== B2R823 (RNA-binding protein PNO1), Homo sapiens ==

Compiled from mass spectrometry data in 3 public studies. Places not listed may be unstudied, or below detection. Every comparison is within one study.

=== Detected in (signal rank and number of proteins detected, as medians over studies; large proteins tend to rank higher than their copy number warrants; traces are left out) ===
  T2 cells | #2000 of 4700 (1 study)
  T24 cells | #2700 of 5700 (1 study)
  THP-1 cells | #3400 of 4800 (1 study)